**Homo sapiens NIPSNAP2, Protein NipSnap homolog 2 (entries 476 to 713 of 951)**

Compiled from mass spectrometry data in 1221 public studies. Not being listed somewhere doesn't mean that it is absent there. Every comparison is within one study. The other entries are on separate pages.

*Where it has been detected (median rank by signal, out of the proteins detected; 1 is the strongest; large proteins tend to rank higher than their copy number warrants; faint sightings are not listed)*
• HepaRG cells	no. 1300 of 2200 (3 studies, 1100 to 1400)
• iPSC-derived neural cells	no. 2400 of 8300 (1 study)
• amniotic fluid cells	no. 1400 of 2700 (1 study)
• skin fibroblasts	no. 1800 of 4500 (5 studies, 1500 to 2800)
• A549-ACE2 cells	no. 2000 of 5700 (3 studies, 1600 to 3100)
• intestinal epithelial cell monolayers	no. 2000 of 5500 (1 study)
• hepatocyte-like cells	no. 1500 of 3300 (1 study)
• lung microvascular endothelial cells	no. 1800 of 4600 (1 study)
• OCI-AML2 cells	no. 1800 of 4400 (2 studies, 1600 to 1900)
• Ishikawa cells	no. 2000 of 5400 (2 studies, 1500 to 2400)
• K562 cells	no. 2100 of 6200 (20 studies, middle half 1600 to 2800)
• LS1034 cells	no. 2400 of 7900 (1 study)
• gingival fibroblasts (Homo sapiens with Human alphaherpesvirus 1)	no. 2000 of 5200 (1 study)
• germinal vesicle oocytes	no. 2100 of 6000 (1 study)
• NBL-S cells	no. 1700 of 3900 (1 study)
• Huh7 cells	no. 2300 of 7400 (9 studies, middle half 1700 to 3500)
• GAMG cells	no. 2300 of 7000 (2 studies, 1900 to 2700)
• SW480 and SW620 cells	no. 1700 of 3700 (1 study)
• regulatory T cells	no. 1500 of 3100 (1 study)
• HBLAK cells	no. 1300 of 2400 (1 study)
• PANC-1 and stellate cell co-culture	no. 1300 of 2200 (1 study)
• KM12 cells	no. 2000 of 5500 (2 studies, 1200 to 2900)
• conventional CD4+ T cells	no. 1500 of 3000 (1 study)
• HFFF2 cells (Homo sapiens with Human betaherpesvirus 5)	no. 2300 of 6800 (1 study)
• C-28/I2 cells	no. 1700 of 3800 (1 study)
• IMR-90 cells	no. 2400 of 7500 (1 study)
• breast cell lines	no. 1300 of 2300 (1 study)
• HK-2 cells (Homo sapiens with Severe acute respiratory syndrome coronavirus 2)	no. 1800 of 4300 (1 study)
• HFFF-TERT fibroblasts (Homo sapiens with Human betaherpesvirus 5)	no. 2400 of 7800 (1 study)
• H1299 cells	no. 2400 of 7500 (2 studies, 1900 to 2900)
• HT-1080 cells	no. 2300 of 6600 (4 studies, 2000 to 2600)
• pancreatic cancer cells	no. 2200 of 6300 (3 studies, 1100 to 3500)
• SW1463 cells	no. 2600 of 8600 (1 study)
• SK-OV-3 cells	no. 1900 of 4900 (2 studies, 1500 to 2400)
• pancreatic cancer cell lines	no. 1700 of 3500 (1 study)
• Ramos cells	no. 1900 of 4500 (5 studies, 1700 to 2900)
• synovial fibroblasts	no. 2200 of 6000 (1 study)
• lymph node	no. 1300 of 2000 (1 study)
• RPE1 cells	no. 1900 of 4600 (3 studies, 1300 to 2100)
• RD cells (Homo sapiens with Enterovirus A71)	no. 1400 of 2600 (1 study)
• HGEK-16 gingival keratinocytes (Homo sapiens with Aggregatibacter aphrophilus with Aggregatibacter actinomycetemcomitans)	no. 1600 of 3300 (1 study)
• T-ALL cells	no. 2400 of 7500 (1 study)
• RKO cells	no. 2200 of 5900 (7 studies, 1800 to 4400)
• colon submucosa/wall	no. 1600 of 3000 (1 study)
• SUIT-2 cells	no. 1400 of 2500 (1 study)
• HMEC-1 cells	no. 1600 of 3300 (1 study)
• pancreatic tumor epithelium	no. 1600 of 3200 (1 study)
• peripheral blood mononuclear cells	no. 2200 of 6100 (4 studies, 870 to 3500)
• monocytes	no. 1600 of 3000 (3 studies, 940 to 1700)
• 1411H cells	no. 1300 of 2100 (1 study)
• HFF-1 cells	no. 2000 of 4700 (4 studies, 1900 to 2900)
• KCNR cells	no. 2700 of 8700 (1 study)
• RPTEC/TERT1 cells	no. 1700 of 3300 (2 studies, 1600 to 1700)
• SiHa cells (Homo sapiens with Human papillomavirus type 16)	no. 1800 of 3900 (1 study)
• KYSE-270 cells	no. 2600 of 8300 (1 study)
• CD34+ bone marrow cells	no. 1900 of 4100 (1 study)
• DLD-1 cells	no. 2000 of 4600 (7 studies, 1400 to 2600)
• ARPE-19 cells	no. 2400 of 6600 (2 studies, 1900 to 2800)
• hematopoietic stem cells	no. 1700 of 3500 (1 study)
• JHOC-5 cells	no. 2400 of 6900 (2 studies, 1100 to 3700)
• AC16 cells (Homo sapiens with Severe acute respiratory syndrome coronavirus 2)	no. 1900 of 4400 (1 study)
• KGN cells	no. 2000 of 4600 (2 studies, 1600 to 2400)
• aortic smooth muscle cells	no. 2100 of 5300 (1 study)
• T2 cells	no. 2000 of 4700 (1 study)
• MCF-7 cells	no. 2400 of 6400 (20 studies, middle half 1800 to 3100)
• HPAF-II cells	no. 1700 of 3400 (2 studies, 910 to 2600)
• HSMM-C3 cells	no. 1900 of 4100 (1 study)
• intrahepatic cholangiocarcinoma cell lines	no. 1500 of 2700 (1 study)
• OPM-2 cells	no. 2700 of 8100 (1 study)
• OVCAR-8 cells	no. 2400 of 6300 (2 studies, 2100 to 2600)
• Mast97 cells	no. 2800 of 8700 (1 study)
• oocytes	no. 1300 of 1900 (1 study)
• Huh7 cells (Homo sapiens with MERS coronavirus)	no. 2500 of 6900 (1 study)
• D283 Med cells	no. 2900 of 9600 (1 study)
• A549 cells (Homo sapiens with Simian adenovirus Y25 with Severe acute respiratory syndrome coronavirus 2)	no. 2400 of 6400 (1 study)
• bladder cancer cell lines	no. 2100 of 4900 (1 study)
• Huh7 cells (Homo sapiens with Severe acute respiratory syndrome coronavirus 2)	no. 2300 of 5900 (2 studies, 2300 to 2400)
• SK-MEL-147 cells	no. 2700 of 8000 (1 study)
• RCC4 cells	no. 2400 of 6300 (1 study)
• dermal fibroblasts	no. 2300 of 5800 (7 studies, 460 to 2800)
• renal proximal tubular epithelial cells	no. 2600 of 7500 (1 study)
• pericytes (Homo sapiens with Human immunodeficiency virus 1 with Severe acute respiratory syndrome coronavirus 2)	no. 2500 of 6500 (1 study)
• OCI-AML3 cells	no. 2000 of 4300 (3 studies, 1600 to 2800)
• pericytes (Homo sapiens with Severe acute respiratory syndrome coronavirus 2)	no. 2500 of 6500 (1 study)
• HGEK-16 gingival keratinocytes	no. 1700 of 3100 (1 study)
• synovial membrane	no. 2600 of 7000 (1 study)
• adipocytes	no. 1900 of 3700 (2 studies, 1800 to 1900)
• bronchial epithelial cells	no. 2100 of 4600 (2 studies, 1800 to 2400)
• MDA-MB-231 cells	no. 2300 of 5500 (18 studies, middle half 2100 to 2800)
• SUM159PT cells	no. 2300 of 5600 (4 studies, 1100 to 3200)
• carotid atherosclerotic plaque	no. 2100 of 4400 (1 study)
• QH cells	no. 1900 of 3500 (1 study)
• SF188 cells	no. 1600 of 2800 (1 study)
• MAST109 cells	no. 2900 of 8700 (1 study)
• osteosarcoma cells	no. 2600 of 7100 (1 study)
• HGEK-16 gingival keratinocytes (Homo sapiens with Aggregatibacter aphrophilus)	no. 1800 of 3300 (1 study)
• placenta barrier model	no. 2600 of 7000 (1 study)
• HBEC3-KT cells	no. 2100 of 4600 (1 study)
• cardiac fibroblasts	no. 2000 of 3900 (1 study)
• ALL-SIL cells	no. 1800 of 3300 (1 study)
• MDA-MB-435 cells	no. 1400 of 2000 (1 study)
• cortical neurons	no. 1500 of 2200 (1 study)
• OCI-AML5 cells	no. 2400 of 5900 (1 study)
• iris	no. 1700 of 2800 (1 study)
• MEL202 R625G-DEG cells	no. 2800 of 7900 (1 study)
• MRC-5 cells (Homo sapiens with Simian adenovirus Y25 with Severe acute respiratory syndrome coronavirus 2)	no. 2400 of 5900 (1 study)
• podocytes	no. 1700 of 2900 (1 study)
• renal proximal tubular epithelial cells (Homo sapiens with BK polyomavirus)	no. 2800 of 7500 (1 study)
• HGEK-16 gingival keratinocytes (Homo sapiens with Aggregatibacter actinomycetemcomitans)	no. 1800 of 3300 (1 study)
• MOLT-16 cells	no. 1800 of 3400 (1 study)
• Huh7 xenograft tumor (Homo sapiens with Mus musculus)	no. 2100 of 4400 (1 study)
• U937 cells	no. 2300 of 5400 (6 studies, 1400 to 2600)
• iPSC-derived cardiomyocyte differentiation culture	no. 2100 of 4400 (1 study)
• urothelial cells (Homo sapiens with BK polyomavirus)	no. 2800 of 7500 (1 study)
• C3A cells	no. 1900 of 3400 (1 study)
• MRC-5 cells	no. 2500 of 5900 (1 study)
• hepatic progenitor cells	no. 1900 of 3400 (1 study)
• SW1990 cells	no. 2700 of 7000 (1 study)
• KARPAS-45 cells	no. 1900 of 3400 (1 study)
• HUVEC-CS cells	no. 2500 of 5900 (1 study)
• NCI-H929 cells	no. 3000 of 8500 (1 study)
• OMM2.3 cells	no. 1900 of 3300 (1 study)
• OE19 cells	no. 1900 of 3200 (1 study)
• KBM-7 cells	no. 2800 of 7500 (1 study)
• urothelial cells	no. 2800 of 7500 (1 study)
• stratum corneum	no. 2000 of 3500 (1 study)
• cultured breast cell line	no. 2700 of 6900 (1 study)
• MM.1S cells	no. 2500 of 5600 (8 studies, middle half 2000 to 2700)
• intracellular in epithelial cells (Pseudomonas aeruginosa with Homo sapiens)	no. 2200 of 4200 (1 study)
• neural stem cells	no. 3000 of 8400 (2 studies, 1600 to 4400)
• NB1 cells	no. 3000 of 8300 (2 studies, 1800 to 4300)
• RS4;11 cells	no. 2500 of 5800 (1 study)
• UMRC-2 cells	no. 1600 of 2400 (1 study)
• HPB-ALL cells	no. 1900 of 3200 (1 study)
• HL-60 cells	no. 2500 of 5500 (4 studies, 1100 to 2900)
• SK-BR-3 cells	no. 2500 of 5600 (1 study)
• embryonic stem cells	no. 2800 of 7200 (5 studies, 1500 to 5800)
• dermal microvascular endothelial cells	no. 2700 of 6700 (2 studies, 2100 to 3300)
• A375 cells	no. 2600 of 6000 (12 studies, middle half 2100 to 3400)
• neuroblastoma cells	no. 2100 of 3800 (1 study)
• OCI-Ly1 cells	no. 3000 of 7900 (1 study)
• T24 cells	no. 2500 of 5700 (3 studies, 1400 to 3000)
• dermal lymphatic endothelial cells	no. 2300 of 4600 (1 study)
• blood neutrophils	no. 2100 of 4000 (7 studies, 1400 to 2700)
• Tig120 fibroblasts	no. 2000 of 3500 (1 study)
• AC16 cells	no. 2700 of 6500 (2 studies, 2100 to 3300)
• NALM-6 cells	no. 3100 of 8100 (1 study)
• Hs 578T cells	no. 2600 of 5800 (1 study)
• NT2-D1 cells	no. 2400 of 4800 (1 study)
• ileum	no. 2000 of 3500 (1 study)
• SK-MEL-2 cells	no. 2800 of 6600 (1 study)
• acute myeloid leukemia cells	no. 2200 of 4300 (1 study)
• MOLT-4 cells	no. 2600 of 5600 (2 studies, 2300 to 2800)
• esophageal epithelium	no. 1700 of 2500 (1 study)
• bone marrow mesenchymal stem cells	no. 2500 of 5500 (2 studies, 2100 to 3000)
• HEL92.1.7 cells	no. 2600 of 5800 (1 study)
• OKF6/TERT1 cells	no. 2200 of 4100 (1 study)
• liver	no. 2400 of 4800 (15 studies, middle half 1500 to 2900)
• CD8+ T cells	no. 1900 of 2900 (1 study)
• A-498 cells	no. 3000 of 7400 (1 study)
• OCI cells	no. 1900 of 2900 (1 study)
• HepAD38 cells	no. 2300 of 4400 (1 study)
• H4 neuroglioma cells	no. 2000 of 3500 (1 study)
• SK-N-BE(2) cells (Homo sapiens with Human alphaherpesvirus 3)	no. 2600 of 5600 (1 study)
• KMS-34 cells	no. 2400 of 4700 (1 study)
• RC-K8 cells	no. 3100 of 7800 (1 study)
• MUTZ-3 cells	no. 2300 of 4200 (1 study)
• internal thoracic artery endothelial cells	no. 1900 of 3000 (1 study)
• 143B cells	no. 2400 of 4500 (1 study)
• 1BR3-hTERT cells	no. 3000 of 7400 (1 study)
• cancer-associated fibroblasts	no. 2900 of 6700 (2 studies, 2100 to 3700)
• Flp-In 293 cells	no. 3100 of 7700 (1 study)
• PeTa cells	no. 2100 of 3700 (1 study)
• P12-ICHIKAWA cells	no. 2000 of 3300 (1 study)
• lentoid bodies	no. 3300 of 8700 (1 study)
• AMO-1 cells	no. 2600 of 5300 (1 study)
• HaCaT cells (Homo sapiens with Human alphaherpesvirus 1)	no. 2700 of 5800 (1 study)
• endothelial cells	no. 2300 of 4300 (1 study)
• hepatocytes	no. 2500 of 5100 (3 studies, 2000 to 3300)
• skeletal muscle myotubes	no. 2100 of 3600 (1 study)
• THP-1 cells (Homo sapiens with Mycobacterium marinum)	no. 2000 of 3100 (1 study)
• foreskin fibroblasts	no. 2600 of 5100 (2 studies, 1400 to 3700)
• COR-L24 cells	no. 3300 of 8500 (1 study)
• HCT-15 cells	no. 2800 of 5900 (2 studies, 2000 to 3500)
• HMC3 cells	no. 3200 of 8100 (2 studies, 3200 to 3300)
• cartilage chondrocytes	no. 2000 of 3100 (1 study)
• OV81.2 cells	no. 3100 of 7200 (1 study)
• testis	no. 2300 of 3900 (2 studies, 1200 to 3300)
• OECM-1 cells	no. 3000 of 6700 (1 study)
• ERα-CALUX cells	no. 2500 of 4700 (1 study)
• KM12C cells	no. 3000 of 6800 (1 study)
• urothelial tumor cells	no. 2200 of 3700 (1 study)
• LPS141 cells	no. 3000 of 6600 (1 study)
• stem cell-derived cerebral organoids	no. 2700 of 5600 (1 study)
• BeWo b30 cells	no. 2300 of 4000 (1 study)
• olfactory neuroepithelial cells	no. 2000 of 2900 (1 study)
• hepatocyte spheroids	no. 2300 of 3700 (1 study)
• HPAC cells	no. 3000 of 6100 (1 study)
• hTERT RPE-1 cells	no. 3200 of 7100 (3 studies, 1100 to 3600)
• thymus	no. 2100 of 3100 (1 study)
• iPS cells	no. 2500 of 4300 (3 studies, 2200 to 3800)
• A375R cells	no. 2900 of 5600 (1 study)
• coronary artery smooth muscle cells	no. 2300 of 3700 (2 studies, 2100 to 2500)
• HPNE cells	no. 2700 of 4900 (1 study)
• 1321N1 cells	no. 4000 of 11000 (1 study)
• tumor pericytes	no. 2900 of 5600 (1 study)
• 451Lu cells	no. 2400 of 4000 (1 study)
• meibomian gland carcinoma cells	no. 2400 of 3800 (1 study)
• ABC-1 cells	no. 2300 of 3300 (1 study)
• dental pulp stem cells	no. 2600 of 4400 (1 study)
• cancer cell lines	no. 3300 of 6900 (2 studies, 2800 to 3800)
• embryoid bodies	no. 3400 of 7200 (1 study)
• EGI-1 cells	no. 3100 of 5800 (1 study)
• N/TERT keratinocytes	no. 2800 of 4700 (1 study)
• CCRF-CEM cells	no. 2400 of 3600 (1 study)
• LNCaP AI cells	no. 3300 of 6700 (1 study)
• UT-7 cells	no. 3100 of 5900 (1 study)
• HLE-B3 cells	no. 2800 of 4600 (1 study)
• colon cancer cells	no. 3200 of 6100 (1 study)
• THP-1 macrophages (Homo sapiens with Vaccinia virus)	no. 3500 of 7200 (1 study)
• HCCLM3 cells	no. 3200 of 5800 (1 study)
• EA.hy926 cells	no. 3700 of 7900 (2 studies, 2100 to 5300)
• HEK293T cells (Homo sapiens with Severe acute respiratory syndrome coronavirus 2)	no. 3000 of 5200 (1 study)
• giant cell tumor of bone cells	no. 3600 of 7000 (1 study)
• mammary epithelial and breast cancer cell lines	no. 2800 of 4300 (1 study)
• BJ-5ta cells	no. 3500 of 6400 (1 study)
• Burkitt lymphoma tumor	no. 3100 of 4900 (1 study)
• stem cell-derived islets	no. 3000 of 4700 (1 study)
• blastocyst	no. 3400 of 5800 (1 study)
• TIG-3 cells	no. 3600 of 6700 (1 study)
• SCaBER cells	no. 3300 of 5400 (1 study)
• SKOV3-IP1 cells	no. 3600 of 6300 (1 study)
• Panc 10.05 cells	no. 3400 of 5500 (1 study)
• KM12SM cells	no. 3800 of 6700 (1 study)
• fibroblasts (Homo sapiens with human cytomegalovirus)	no. 3800 of 6600 (1 study)
• HFFF-TERT fibroblasts (Homo sapiens with human cytomegalovirus)	no. 3600 of 5800 (1 study)
• AsPC-1 cells	no. 3900 of 6700 (1 study)
• fibroblasts (Homo sapiens with Murine respirovirus)	no. 4100 of 7300 (1 study)